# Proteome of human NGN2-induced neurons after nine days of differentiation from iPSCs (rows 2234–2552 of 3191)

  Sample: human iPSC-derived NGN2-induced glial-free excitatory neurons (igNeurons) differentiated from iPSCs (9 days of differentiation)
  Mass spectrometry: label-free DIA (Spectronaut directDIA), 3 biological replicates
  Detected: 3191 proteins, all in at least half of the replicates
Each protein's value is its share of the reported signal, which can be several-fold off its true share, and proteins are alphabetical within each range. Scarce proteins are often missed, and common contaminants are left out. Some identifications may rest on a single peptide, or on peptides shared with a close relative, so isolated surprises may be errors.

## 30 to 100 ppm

| Gene name | Protein |
| --- | --- |
| ABRAXAS2 | BRISC complex subunit Abraxas 2 |
| ACAD9 | Complex I assembly factor ACAD9, mitochondrial |
| ADK | Adenosine kinase |
| AP3B1 | AP-3 complex subunit beta-1 |
| ARID3A | AT-rich interactive domain-containing protein 3A |
| ATPAF2 | ATP synthase mitochondrial F1 complex assembly factor 2 |
| BLVRB | Flavin reductase (NADPH) |
| BRD2 | Bromodomain-containing protein 2 |
| BTF3L4 | Transcription factor BTF3 homolog 4 |
| CC2D1A | Coiled-coil and C2 domain-containing protein 1A |
| CCDC88A | Girdin |
| CDH10 | Cadherin-10 |
| CEP41 | Centrosomal protein of 41 kDa |
| CISD1 | CDGSH iron-sulfur domain-containing protein 1 |
| COPE | Coatomer subunit epsilon |
| CSTF1 | Cleavage stimulation factor subunit 1 |
| CSTF2 | Cleavage stimulation factor subunit 2 |
| DDX20 | Probable ATP-dependent RNA helicase DDX20 |
| DHTKD1 | 2-oxoadipate dehydrogenase complex component E1 |
| DLG3 | Disks large homolog 3 |
| DNAJB2 | DnaJ homolog subfamily B member 2 |
| DNAJC7 | DnaJ homolog subfamily C member 7 |
| DNAJC9 | DnaJ homolog subfamily C member 9 |
| ECEL1 | Endothelin-converting enzyme-like 1 |
| ECSIT | Evolutionarily conserved signaling intermediate in Toll pathway, mitochondrial |
| ELAC2 | Zinc phosphodiesterase ELAC protein 2 |
| ELAVL4 | ELAV-like protein 4 |
| ERO1A | ERO1-like protein alpha |
| EXOC5 | Exocyst complex component 5 |
| EXOC6B | Exocyst complex component 6B |
| EXOSC10 | Exosome complex component 10 |
| FAR2 | Fatty acyl-CoA reductase 2 |
| FIP1L1 | Pre-mRNA 3'-end-processing factor FIP1 |
| GFPT1 | Glutamine--fructose-6-phosphate aminotransferase [isomerizing] 1 |
| GRK5 | G protein-coupled receptor kinase 5 |
| HABP4 | Intracellular hyaluronan-binding protein 4 |
| HDGFL2 | Hepatoma-derived growth factor-related protein 2 |
| HPCAL1 | Hippocalcin-like protein 1 |
| KPNA1 | Importin subunit alpha-5 |
| KPNA6 | Importin subunit alpha-7 |
| LPGAT1 | Acyl-CoA:lysophosphatidylglycerol acyltransferase 1 |
| LSM14A | Protein LSM14 homolog A |
| LYST | Lysosomal-trafficking regulator |
| MACROD1 | ADP-ribose glycohydrolase MACROD1 |
| MAN2A1 | Alpha-mannosidase 2 |
| MON2 | Protein MON2 homolog |
| MRPL50 | Large ribosomal subunit protein mL50 |
| MYO6 | Unconventional myosin-VI |
| NELFB | Negative elongation factor B |
| NFU1 | NFU1 iron-sulfur cluster scaffold homolog, mitochondrial |
| NISCH | Nischarin |
| NOSIP | Nitric oxide synthase-interacting protein |
| NRP1 | Neuropilin-1 |
| NUP43 | Nucleoporin Nup43 |
| P3H1 | Prolyl 3-hydroxylase 1 |
| PACS2 | Phosphofurin acidic cluster sorting protein 2 |
| PCNA | Proliferating cell nuclear antigen |
| PI4KA | Phosphatidylinositol 4-kinase alpha |
| PKN1 | Serine/threonine-protein kinase N1 |
| PML | Protein PML |
| PPP1R21 | Protein phosphatase 1 regulatory subunit 21 |
| PRKAG1 | 5'-AMP-activated protein kinase subunit gamma-1 |
| PURA | Transcriptional activator protein Pur-alpha |
| PYCR2 | Pyrroline-5-carboxylate reductase 2 |
| RAB39B | Ras-related protein Rab-39B |
| RAB3GAP1 | Rab3 GTPase-activating protein catalytic subunit |
| RAB8B | Ras-related protein Rab-8B |
| RAP1GAP2 | Rap1 GTPase-activating protein 2 |
| RBM12B | RNA-binding protein 12B |
| REEP5 | Receptor expression-enhancing protein 5 |
| SART1 | U4/U6.U5 tri-snRNP-associated protein 1 |
| SCP2 | Sterol carrier protein 2 |
| SEC11C | Signal peptidase complex catalytic subunit SEC11C |
| SEL1L | Protein sel-1 homolog 1 |
| SEMA4C | Semaphorin-4C |
| SLC39A14 | Metal cation symporter ZIP14 |
| SLC8A1 | Sodium/calcium exchanger 1 |
| SMPD3 | Sphingomyelin phosphodiesterase 3 |
| SNRPD1 | Small nuclear ribonucleoprotein Sm D1 |
| SPTLC1 | Serine palmitoyltransferase 1 |
| STXBP2 | Syntaxin-binding protein 2 |
| TDRKH | Tudor and KH domain-containing protein |
| TFCP2 | Alpha-globin transcription factor CP2 |
| TLE1 | Transducin-like enhancer protein 1 |
| TMED8 | Protein TMED8 |
| TMEM63B | Mechanosensitive cation channel TMEM63B |
| TOR1AIP1 | Torsin-1A-interacting protein 1 |
| TSFM | Elongation factor Ts, mitochondrial |
| TSG101 | Tumor susceptibility gene 101 protein |
| TTLL12 | Tubulin--tyrosine ligase-like protein 12 |
| UBE2L6 | Ubiquitin/ISG15-conjugating enzyme E2 L6 |
| USP24 | Ubiquitin carboxyl-terminal hydrolase 24 |
| VPS45 | Vacuolar protein sorting-associated protein 45 |
| WDFY1 | WD repeat and FYVE domain-containing protein 1 |
| WDFY3 | WD repeat and FYVE domain-containing protein 3 |
| XKR7 | XK-related protein 7 |
| ZC3H7B | Zinc finger CCCH domain-containing protein 7B |
| ZMYM2 | Zinc finger MYM-type protein 2 |

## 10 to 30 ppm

| Gene name | Name |
| --- | --- |
| ABCF1 | ATP-binding cassette sub-family F member 1 |
| ABL2 | Tyrosine-protein kinase ABL2 |
| ACSL1 | Long-chain-fatty-acid--CoA ligase 1 |
| ADGRL2 | Adhesion G protein-coupled receptor L2 |
| ADNP | Activity-dependent neuroprotector homeobox protein |
| AGL | Glycogen debranching enzyme |
| ALDH5A1 | Succinate-semialdehyde dehydrogenase, mitochondrial |
| ALPL | Alkaline phosphatase, tissue-nonspecific isozyme |
| AMPD2 | AMP deaminase 2 |
| APLP2 | Amyloid beta precursor like protein 2 |
| ARMC6 | Armadillo repeat-containing protein 6 |
| ARPC1B | Actin-related protein 2/3 complex subunit 1B |
| ARVCF | Splicing regulator ARVCF |
| ATAD3A | ATPase family AAA domain-containing protein 3A |
| ATCAY | Caytaxin |
| ATG4B | Cysteine protease ATG4B |
| ATG7 | Ubiquitin-like modifier-activating enzyme ATG7 |
| ATL2 | Atlastin-2 |
| BCKDHA | 2-oxoisovalerate dehydrogenase subunit alpha, mitochondrial |
| BCS1L | Mitochondrial chaperone BCS1 |
| BRSK2 | Serine/threonine-protein kinase BRSK2 |
| BUB1B | Mitotic checkpoint serine/threonine-protein kinase BUB1 beta |
| C12orf57 | Protein C10 |
| C2CD5 | C2 domain-containing protein 5 |
| CALU | Calumenin |
| CAMK2B | Calcium/calmodulin-dependent protein kinase type II subunit beta |
| CAMK2D | Calcium/calmodulin-dependent protein kinase type II subunit delta |
| CAMK2G | Calcium/calmodulin-dependent protein kinase type II subunit gamma |
| CAMSAP2 | Calmodulin-regulated spectrin-associated protein 2 |
| CAPN5 | Calpain-5 |
| CBX3 | Chromobox protein homolog 3 |
| CD9 | CD9 antigen |
| CDKN2D | Cyclin-dependent kinase 4 inhibitor D |
| CHERP | Calcium homeostasis endoplasmic reticulum protein |
| CHID1 | Chitinase domain-containing protein 1 |
| CLTCL1 | Clathrin heavy chain 2 |
| COA7 | Cytochrome c oxidase assembly factor 7 |
| CTBP2 | C-terminal-binding protein 2 |
| CYFIP1 | Cytoplasmic FMR1-interacting protein 1 |
| DAB2IP | Disabled homolog 2-interacting protein |
| DBR1 | Lariat debranching enzyme |
| DCTN5 | Dynactin subunit 5 |
| DCTPP1 | dCTP pyrophosphatase 1 |
| DDX23 | Probable ATP-dependent RNA helicase DDX23 |
| DDX27 | Probable ATP-dependent RNA helicase DDX27 |
| DDX39A | ATP-dependent RNA helicase DDX39A |
| DGKI | Diacylglycerol kinase iota |
| DHX29 | ATP-dependent RNA helicase DHX29 |
| DLL3 | Delta-like protein 3 |
| DNAJC10 | DnaJ homolog subfamily C member 10 |
| EFL1 | Elongation factor-like GTPase 1 |
| EIF1AX | Eukaryotic translation initiation factor 1A, X-chromosomal |
| EIF2AK2 | Interferon-induced, double-stranded RNA-activated protein kinase |
| EIF2B4 | Translation initiation factor eIF2B subunit delta |
| ELP1 | Elongator complex protein 1 |
| ELP3 | Elongator complex protein 3 |
| EMG1 | Ribosomal RNA small subunit methyltransferase NEP1 |
| EML2 | Echinoderm microtubule-associated protein-like 2 |
| EPN2 | Epsin-2 |
| ERC2 | ERC protein 2 |
| EXOC2 | Exocyst complex component 2 |
| EXOG | Nuclease EXOG, mitochondrial |
| FAH | Fumarylacetoacetase |
| FAM98B | Protein FAM98B |
| GALNT1 | Polypeptide N-acetylgalactosaminyltransferase 1 |
| GBA1 | Lysosomal acid glucosylceramidase |
| GIT1 | ARF GTPase-activating protein GIT1 |
| GMPR2 | GMP reductase 2 |
| GOLGA2 | Golgin subfamily A member 2 |
| GRWD1 | Glutamate-rich WD repeat-containing protein 1 |
| GTF3C5 | General transcription factor 3C polypeptide 5 |
| HARS2 | Histidine--tRNA ligase, mitochondrial |
| HDAC1 | Histone deacetylase 1 |
| HOOK3 | Protein Hook homolog 3 |
| HSPA14 | Heat shock 70 kDa protein 14 |
| HSPB1 | Heat shock protein beta-1 |
| HTRA2 | Serine protease HTRA2, mitochondrial |
| IDH3B | Isocitrate dehydrogenase [NAD] subunit beta, mitochondrial |
| IGBP1 | Immunoglobulin-binding protein 1 |
| ITM2C | Integral membrane protein 2C |
| KLC4 | Kinesin light chain 4 |
| KYAT1 | Kynurenine--oxoglutarate transaminase 1 |
| LAMA1 | Laminin subunit alpha-1 |
| LAMC1 | Laminin subunit gamma-1 |
| LDAH | Lipid droplet-associated hydrolase |
| LGMN | Legumain |
| LIMA1 | LIM domain and actin-binding protein 1 |
| LRSAM1 | E3 ubiquitin-protein ligase LRSAM1 |
| LUC7L3 | Luc7-like protein 3 |
| MAN2B1 | Lysosomal alpha-mannosidase |
| MAP2K6 | Dual specificity mitogen-activated protein kinase kinase 6 |
| MAPK8IP3 | C-Jun-amino-terminal kinase-interacting protein 3 |
| MCM2 | DNA replication licensing factor MCM2 |
| METTL13 | eEF1A lysine and N-terminal methyltransferase |
| MINK1 | Misshapen-like kinase 1 |
| MPC2 | Mitochondrial pyruvate carrier 2 |
| MPP3 | MAGUK p55 subfamily member 3 |
| MPRIP | Myosin phosphatase Rho-interacting protein |
| MRPL1 | Large ribosomal subunit protein uL1m |
| MRPL14 | Large ribosomal subunit protein uL14m |
| MRPL47 | Large ribosomal subunit protein uL29m |
| MRPL9 | Large ribosomal subunit protein bL9m |
| MRPS2 | Small ribosomal subunit protein uS2m |
| MRPS22 | Small ribosomal subunit protein mS22 |
| MRPS9 | Small ribosomal subunit protein uS9m |
| MTA1 | Metastasis-associated protein MTA1 |
| MTA3 | Metastasis-associated protein MTA3 |
| MTOR | Serine/threonine-protein kinase mTOR |
| NAA35 | N-alpha-acetyltransferase 35, NatC auxiliary subunit |
| NAT10 | RNA cytidine acetyltransferase |
| NCAPG | Condensin complex subunit 3 |
| NDUFS5 | NADH dehydrogenase [ubiquinone] iron-sulfur protein 5 |
| NEFH | Neurofilament heavy polypeptide |
| NEGR1 | Neuronal growth regulator 1 |
| NHP2 | H/ACA ribonucleoprotein complex subunit 2 |
| NOL9 | Polynucleotide 5'-hydroxyl-kinase NOL9 |
| NRBP1 | Nuclear receptor-binding protein |
| NRXN2 | Neurexin-2 |
| NUCB2 | Nucleobindin-2 |
| NUMA1 | Nuclear mitotic apparatus protein 1 |
| NUP133 | Nuclear pore complex protein Nup133 |
| NUP160 | Nuclear pore complex protein Nup160 |
| NUP214 | Nuclear pore complex protein Nup214 |
| NUP50 | Nuclear pore complex protein Nup50 |
| NUP98 | Nuclear pore complex protein Nup98-Nup96 |
| PCYT2 | Ethanolamine-phosphate cytidylyltransferase |
| PDCD10 | Programmed cell death protein 10 |
| PEA15 | Astrocytic phosphoprotein PEA-15 |
| PES1 | Pescadillo homolog |
| PIN4 | Peptidyl-prolyl cis-trans isomerase NIMA-interacting 4 |
| PIP4K2A | Phosphatidylinositol 5-phosphate 4-kinase type-2 alpha |
| PIP4P2 | Type 2 phosphatidylinositol 4,5-bisphosphate 4-phosphatase |
| PLRG1 | Pleiotropic regulator 1 |
| PMS1 | PMS1 protein homolog 1 |
| POLR2G | DNA-directed RNA polymerase II subunit RPB7 |
| POU2F1 | POU domain, class 2, transcription factor 1 |
| PPIF | Peptidyl-prolyl cis-trans isomerase F, mitochondrial |
| PPP1CC | Serine/threonine-protein phosphatase PP1-gamma catalytic subunit |
| PPP1R10 | Serine/threonine-protein phosphatase 1 regulatory subunit 10 |
| PRCC | Proline-rich protein PRCC |
| PREB | Guanine nucleotide-exchange factor SEC12 |
| PRKACB | cAMP-dependent protein kinase catalytic subunit beta |
| PRNP | Major prion protein |
| PRP4K | Serine/threonine-protein kinase PRP4 homolog |
| PRRC2B | Protein PRRC2B |
| PTBP3 | Polypyrimidine tract-binding protein 3 |
| PTGES2 | Prostaglandin E synthase 2 |
| PTPRO | Receptor-type tyrosine-protein phosphatase O |
| PUM3 | Pumilio homolog 3 |
| PUS7 | Pseudouridylate synthase 7 homolog |
| PWP1 | Periodic tryptophan protein 1 homolog |
| QRICH1 | Transcriptional regulator QRICH1 |
| QTRT1 | Queuine tRNA-ribosyltransferase catalytic subunit 1 |
| QTRT2 | Queuine tRNA-ribosyltransferase accessory subunit 2 |
| RAB1B | Ras-related protein Rab-1B |
| RAB3D | Ras-related protein Rab-3D |
| RALGAPA1 | Ral GTPase-activating protein subunit alpha-1 |
| RANBP3 | Ran-binding protein 3 |
| RASA1 | Ras GTPase-activating protein 1 |
| RBFOX2 | RNA binding protein fox-1 homolog 2 |
| RET | Proto-oncogene tyrosine-protein kinase receptor Ret |
| RMDN1 | Regulator of microtubule dynamics protein 1 |
| RNF2 | E3 ubiquitin-protein ligase RING2 |
| RNF20 | E3 ubiquitin-protein ligase BRE1A |
| ROGDI | Protein rogdi homolog |
| RPP30 | Ribonuclease P protein subunit p30 |
| RPRD1A | Regulation of nuclear pre-mRNA domain-containing protein 1A |
| RPTOR | Regulatory-associated protein of mTOR |
| RRAS2 | Ras-related protein R-Ras2 |
| RRM1 | Ribonucleoside-diphosphate reductase large subunit |
| RRP12 | RRP12-like protein |
| SAMHD1 | Deoxynucleoside triphosphate triphosphohydrolase SAMHD1 |
| SEC16A | Protein transport protein Sec16A |
| SELENOH | Selenoprotein H |
| SF3B4 | Splicing factor 3B subunit 4 |
| SF3B5 | Splicing factor 3B subunit 5 |
| SF3B6 | Splicing factor 3B subunit 6 |
| SKIC8 | Superkiller complex protein 8 |
| SMAD4 | Mothers against decapentaplegic homolog 4 |
| SMARCD1 | SWI/SNF-related matrix-associated actin-dependent regulator of chromatin subfamily D member 1 |
| SNCA | Alpha-synuclein |
| SNX9 | Sorting nexin-9 |
| SPOCK3 | Testican-3 |
| SPTLC2 | Serine palmitoyltransferase 2 |
| SRP68 | Signal recognition particle subunit SRP68 |
| SRP72 | Signal recognition particle subunit SRP72 |
| SRRM1 | Serine/arginine repetitive matrix protein 1 |
| STAM2 | Signal transducing adapter molecule 2 |
| SV2C | Synaptic vesicle glycoprotein 2C |
| TAF15 | TATA-binding protein-associated factor 2N |
| TBC1D10B | TBC1 domain family member 10B |
| TBC1D15 | TBC1 domain family member 15 |
| TCOF1 | Treacle protein |
| TEX10 | Testis-expressed protein 10 |
| THOC6 | THO complex subunit 6 |
| THSD7B | Thrombospondin type-1 domain-containing protein 7B |
| THUMPD1 | THUMP domain-containing protein 1 |
| TMEM9B | Transmembrane protein 9B |
| TPRKB | EKC/KEOPS complex subunit TPRKB |
| TRIM33 | E3 ubiquitin-protein ligase TRIM33 |
| TRIM46 | Tripartite motif-containing protein 46 |
| TRNT1 | CCA tRNA nucleotidyltransferase 1, mitochondrial |
| TTC7B | Tetratricopeptide repeat protein 7B |
| UBAP2 | Ubiquitin-associated protein 2 |
| UBE2H | Ubiquitin-conjugating enzyme E2 H |
| UBE4A | Ubiquitin conjugation factor E4 A |
| UBE4B | Ubiquitin conjugation factor E4 B |
| UPF2 | Regulator of nonsense transcripts 2 |
| VANGL2 | Vang-like protein 2 |
| VPS11 | Vacuolar protein sorting-associated protein 11 homolog |
| VPS28 | Vacuolar protein sorting-associated protein 28 homolog |
| VRK1 | Serine/threonine-protein kinase VRK1 |
| WASH6P | WAS protein family homolog 6 |
| WASHC4 | WASH complex subunit 4 |
| WDR48 | WD repeat-containing protein 48 |
| WNK2 | Serine/threonine-protein kinase WNK2 |
| WTAP | Pre-mRNA-splicing regulator WTAP |
| XPO5 | Exportin-5 |
| XPR1 | Solute carrier family 53 member 1 |
| ZFR | Zinc finger RNA-binding protein |
| ZPR1 | Zinc finger protein ZPR1 |